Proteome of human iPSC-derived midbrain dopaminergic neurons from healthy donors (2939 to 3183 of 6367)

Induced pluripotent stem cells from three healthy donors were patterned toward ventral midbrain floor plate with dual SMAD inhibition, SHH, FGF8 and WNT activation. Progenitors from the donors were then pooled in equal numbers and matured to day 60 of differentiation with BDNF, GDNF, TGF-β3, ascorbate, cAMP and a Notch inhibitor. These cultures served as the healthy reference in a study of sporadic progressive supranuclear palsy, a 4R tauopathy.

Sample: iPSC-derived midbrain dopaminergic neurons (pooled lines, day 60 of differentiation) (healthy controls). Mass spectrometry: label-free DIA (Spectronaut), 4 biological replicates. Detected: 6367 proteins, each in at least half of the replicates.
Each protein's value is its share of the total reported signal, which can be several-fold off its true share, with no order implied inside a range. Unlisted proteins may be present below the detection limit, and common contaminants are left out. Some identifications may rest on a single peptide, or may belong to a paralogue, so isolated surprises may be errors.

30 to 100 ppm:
Alanyl-tRNA editing protein Aarsd1 (AARSD1); ATP-binding cassette sub-family D member 3 (ABCD3); Short-chain specific acyl-CoA dehydrogenase, mitochondrial (ACADS); Apoptotic chromatin condensation inducer in the nucleus (ACIN1); Actin-like protein 6B (ACTL6B); ADP-dependent glucokinase (ADPGK); Axin interactor, dorsalization-associated protein (AIDA); Delta-aminolevulinic acid dehydratase (ALAD); Alpha-1,2-mannosyltransferase ALG9 (ALG9); Apolipoprotein L2 (APOL2); Brefeldin A-inhibited guanine nucleotide-exchange protein 3 (ARFGEF3); Armadillo repeat-containing X-linked protein 1 (ARMCX1).
Damage-control phosphatase ARMT1 (ARMT1); Arpin (ARPIN); Splicing regulator ARVCF (ARVCF); ATPase family AAA domain-containing protein 3A (ATAD3A); ATPase family AAA domain-containing protein 3B (ATAD3B); Late secretory pathway protein AVL9 homolog (AVL9); Galactosylgalactosylxylosylprotein 3-beta-glucuronosyltransferase 3 (B3GAT3); BRISC and BRCA1-A complex member 1 (BABAM1); Mitochondrial chaperone BCS1 (BCS1L); BET1-like protein (BET1L); C1q-related factor (C1QL1); Calmodulin-regulated spectrin-associated protein 1 (CAMSAP1).
Cell division cycle and apoptosis regulator protein 1 (CCAR1); Coiled-coil domain-containing protein 22 (CCDC22); Girdin (CCDC88A); CD2-associated protein (CD2AP); Ubiquitin-conjugating enzyme E2 R1 (CDC34); Cdc42 effector protein 4 (CDC42EP4); Cadherin-24 (CDH24); Cyclin-dependent kinase 2-associated protein 1 (CDK2AP1); Cilia- and flagella-associated protein 36 (CFAP36); CLIP-associating protein 1 (CLASP1); CAP-Gly domain-containing linker protein 1 (CLIP1); Lipid scramblase CLPTM1L (CLPTM1L).
C-Maf-inducing protein (CMIP); Protein cornichon homolog 4 (CNIH4); Contactin-2 (CNTN2); Contactin-associated protein-like 5 (CNTNAP5); Cytochrome c oxidase assembly factor 3 homolog, mitochondrial (COA3); Collagen alpha-1(II) chain (COL2A1); Collagen alpha-2(V) chain (COL5A2); COMM domain-containing protein 3 (COMMD3); COMM domain-containing protein 6 (COMMD6); COMM domain-containing protein 9 (COMMD9); Complexin-2 (CPLX2); Cleavage and polyadenylation specificity factor subunit 3 (CPSF3).
Cleavage stimulation factor subunit 1 (CSTF1); Cleavage stimulation factor subunit 2 (CSTF2); Cullin-4A (CUL4A); Cytoplasmic FMR1-interacting protein 1 (CYFIP1); CYFIP-related Rac1 interactor A (CYRIA); Protocadherin-16 (DCHS1); Deoxycytidine kinase (DCK); ATP-dependent RNA helicase DDX19A (DDX19A); Probable ATP-dependent RNA helicase DDX23 (DDX23); Differentially expressed in FDCP 6 homolog (DEF6); Dehydrogenase/reductase SDR family member 1 (DHRS1); GTP-binding protein Di-Ras2 (DIRAS2).
Dematin (DMTN); DnaJ homolog subfamily B member 6 (DNAJB6); Mitochondrial import inner membrane translocase subunit TIM14 (DNAJC19); Dedicator of cytokinesis protein 7 (DOCK7); Thymidylate kinase (DTYMK); Segment polarity protein dishevelled homolog DVL-2 (DVL2); Ethylmalonyl-CoA decarboxylase (ECHDC1); Elongation factor-like GTPase 1 (EFL1); Epidermal growth factor receptor (EGFR); Eukaryotic translation initiation factor 1b (EIF1B); Eukaryotic translation initiation factor 2A (EIF2A); Eukaryotic translation initiation factor 4 gamma 3 (EIF4G3).
Endoplasmic reticulum membrane protein complex subunit 7 (EMC7); Bifunctional epoxide hydrolase 2 (EPHX2); Exocyst complex component 3 (EXOC3); Protein FAM171A1 (FAM171A1); Glycosaminoglycan xylosylkinase (FAM20B); Protein FAM91A1 (FAM91A1); rRNA 2'-O-methyltransferase fibrillarin (FBL); F-box/LRR-repeat protein 18 (FBXL18); Flap endonuclease 1 (FEN1); Peptidyl-prolyl cis-trans isomerase FKBP5 (FKBP5); Formin-binding protein 1 (FNBP1); Large ribosomal subunit protein mL64 (GADD45GIP1).
Galactose mutarotase (GALM); Golgi to ER traffic protein 4 homolog (GET4); GRB10-interacting GYF protein 2 (GIGYF2); Glycine receptor subunit alpha-3 (GLRA3/GLRA1/GLRA2); Glycosyltransferase 8 domain-containing protein 1 (GLT8D1); Glycolipid transfer protein (GLTP); Guanine nucleotide-binding protein G(I)/G(S)/G(O) subunit gamma-3 (GNG3); Golgi integral membrane protein 4 (GOLIM4); Glypican-6 (GPC6); Gasdermin-E (GSDME); General transcription factor 3C polypeptide 4 (GTF3C4); Histidine--tRNA ligase, mitochondrial (HARS2).
Histone deacetylase 8 (HDAC8); Probable E3 ubiquitin-protein ligase HERC4 (HERC4); Putative heat shock protein HSP 90-alpha A4 (HSP90AA4P); Basement membrane-specific heparan sulfate proteoglycan core protein (HSPG2); Immediate early response 3-interacting protein 1 (IER3IP1); Gamma-interferon-inducible protein 16 (IFI16); Insulin-like growth factor-binding protein 3 (IGFBP3); Probable E3 ubiquitin-protein ligase IRF2BPL (IRF2BPL); Integral membrane protein 2B (ITM2B); Kinesin-like protein KIF3B (KIF3B); Importin subunit alpha-3 (KPNA4); EKC/KEOPS complex subunit LAGE3 (LAGE3).
Laminin subunit alpha-1 (LAMA1); Laminin subunit beta-2 (LAMB2); Delta(14)-sterol reductase LBR (LBR); Legumain (LGMN); Protein lin-7 homolog B (LIN7B); LIM and cysteine-rich domains protein 1 (LMCD1); Luc7-like protein 3 (LUC7L3); m-AAA protease-interacting protein 1, mitochondrial (MAIP1); Ensconsin (MAP7); MARVEL domain-containing protein 1 (MARVELD1); Calcium uniporter protein, mitochondrial (MCU); Microfibril-associated glycoprotein 4 (MFAP4).
Protein MIX23 (MIX23); Ras-related protein M-Ras (MRAS); Maestro heat-like repeat-containing protein family member 1 (MROH1); Large ribosomal subunit protein uL18m (MRPL18); Large ribosomal subunit protein uL3m (MRPL3); Large ribosomal subunit protein mL44 (MRPL44); Small ribosomal subunit protein uS15m (MRPS15); Small ribosomal subunit protein mS40 (MRPS18B); Small ribosomal subunit protein uS2m (MRPS2); Methionine synthase (MTR); c-Myc-binding protein (MYCBP); Cytoplasmic protein NCK2 (NCK2).
NADH dehydrogenase [ubiquinone] 1 beta subcomplex subunit 7 (NDUFB7); Nectin-1 (NECTIN1); Nuclear factor 1 B-type (NFIB); RNA cytosine C(5)-methyltransferase NSUN2 (NSUN2); Uridine diphosphate glucose pyrophosphatase NUDT14 (NUDT14); Protein numb homolog (NUMB); Nuclear pore complex protein Nup107 (NUP107); Nuclear pore complex protein Nup133 (NUP133); Nuclear pore complex protein Nup155 (NUP155); Nuclear pore complex protein Nup205 (NUP205); Nuclear pore complex protein Nup88 (NUP88); Oxysterol-binding protein-related protein 8 (OSBPL8).
Oxysterol-binding protein-related protein 9 (OSBPL9); Osteopetrosis-associated transmembrane protein 1 (OSTM1); Protein polybromo-1 (PBRM1); Protocadherin-1 (PCDH1); 3',5'-cyclic-AMP phosphodiesterase 4B (PDE4B); Pyridoxal-dependent decarboxylase domain-containing protein 1 (PDXDC1); PDZ domain-containing protein 11 (PDZD11); 6-phosphofructo-2-kinase/fructose-2,6-bisphosphatase 2 (PFKFB2); Phosphatidylinositol 4-kinase type 2-alpha (PI4K2A); Phosphatidylinositol 5-phosphate 4-kinase type-2 alpha (PIP4K2A); Perilipin-2 (PLIN2); Plexin domain-containing protein 2 (PLXDC2).
Plexin-B2 (PLXNB2); Protein O-glucosyltransferase 2 (POGLUT2); Polymerase delta-interacting protein 2 (POLDIP2); Liprin-alpha-2 (PPFIA2); Protein phosphatase 1F (PPM1F); Protein phosphatase 1 regulatory subunit 14C (PPP1R14C); Phostensin (PPP1R18); Serine/threonine-protein phosphatase 2B catalytic subunit gamma isoform (PPP3CC); 5'-AMP-activated protein kinase catalytic subunit alpha-1 (PRKAA1); Protein kinase C iota type (PRKCI); Phosphoribosyl pyrophosphate synthase-associated protein 1 (PRPSAP1); Proteasome assembly chaperone 1 (PSMG1).
Small ribosomal subunit protein mS39 (PTCD3); Parathyroid hormone-related protein (PTHLH); Tyrosine-protein phosphatase non-receptor type 9 (PTPN9); Receptor-type tyrosine-protein phosphatase epsilon (PTPRE); Ras-related protein Rab-11A (RAB11A); Prenylated Rab acceptor protein 1 (RABAC1); Geranylgeranyl transferase type-2 subunit beta (RABGGTB); Guanine nucleotide exchange factor MSS4 (RABIF); Rab-like protein 2A (RABL2A/RABL2B); Retinol dehydrogenase 13 (RDH13); Mitochondrial Rho GTPase 2 (RHOT2); RILP-like protein 1 (RILPL1).
Ras and Rab interactor 1 (RIN1); E3 ubiquitin-protein ligase RNF114 (RNF114); Roundabout homolog 2 (ROBO2); RUN and FYVE domain-containing protein 1 (RUFY1); Serine--tRNA ligase, mitochondrial (SARS2); Myotubularin-related protein 5 (SBF1); Protein SCAI (SCAI); Succinate dehydrogenase assembly factor 4, mitochondrial (SDHAF4); Signal peptidase complex catalytic subunit SEC11C (SEC11C); Protein transport protein Sec24A (SEC24A); Semaphorin-4C (SEMA4C); Sentrin-specific protease 8 (SENP8).
Seizure 6-like protein (SEZ6L); SH3-containing GRB2-like protein 3-interacting protein 1 (SGIP1); Sphingosine-1-phosphate lyase 1 (SGPL1); Nucleotide exchange factor SIL1 (SIL1); Superkiller complex protein 2 (SKIC2); Solute carrier family 12 member 2 (SLC12A2); Excitatory amino acid transporter 3 (SLC1A1); Mitochondrial dicarboxylate carrier (SLC25A10); Zinc transporter 7 (SLC30A7); Solute carrier family 52, riboflavin transporter, member 2 (SLC52A2); Solute carrier organic anion transporter family member 1C1 (SLCO1C1); SWI/SNF-related matrix-associated actin-dependent regulator of chromatin subfamily B member 1 (SMARCB1).
SWI/SNF-related matrix-associated actin-dependent regulator of chromatin subfamily E member 1 (SMARCE1); SPARC-related modular calcium-binding protein 2 (SMOC2); Sphingomyelin phosphodiesterase 3 (SMPD3); Histone-lysine N-methyltransferase SMYD3 (SMYD3); SNARE-associated protein Snapin (SNAPIN); Sorting nexin-27 (SNX27); Ankyrin repeat domain-containing protein SOWAHC (SOWAHC); Testican-1 (SPOCK1); Proto-oncogene tyrosine-protein kinase Src (SRC); Steryl-sulfatase (STS); Surfeit locus protein 1 (SURF1); Synaptotagmin-6 (SYT6).
TBC1 domain family member 15 (TBC1D15); Transcription elongation factor A protein-like 6 (TCEAL6); Telomeric repeat-binding factor 2-interacting protein 1 (TERF2IP); THO complex subunit 7 (THOC7); Thrombospondin type-1 domain-containing protein 7A (THSD7A); Cytotoxic granule associated RNA binding protein TIA1 (TIA1); Mitochondrial import inner membrane translocase subunit Tim22 (TIMM22); Calcium load-activated calcium channel (TMCO1); Protein TMED8 (TMED8); Transmembrane protein 263 (TMEM263); Transmembrane protein 70, mitochondrial (TMEM70); Sigma intracellular receptor 2 (TMEM97).
Transmembrane protein 98 (TMEM98); Thiol S-methyltransferase TMT1A (TMT1A); Protein O-mannosyl-transferase TMTC3 (TMTC3); Trophoblast glycoprotein (TPBG); Trafficking protein particle complex subunit 2 (TRAPPC2/TRAPPC2B); Tetraspanin-6 (TSPAN6); Dolichyl-diphosphooligosaccharide--protein glycosyltransferase subunit TUSC3 (TUSC3); Thioredoxin domain-containing protein 9 (TXNDC9); Ubiquilin-4 (UBQLN4); Protein unc-119 homolog B (UNC119B); Ubiquitin carboxyl-terminal hydrolase 12 (USP12/USP46); WD repeat domain phosphoinositide-interacting protein 3 (WDR45B).
WD repeat-containing protein 7 (WDR7); WD repeat-containing protein 87 (WDR87); YLP motif-containing protein 1 (YLPM1); Zinc finger CCCH-type antiviral protein 1-like (ZC3HAV1L); Zinc finger homeobox protein 4 (ZFHX4).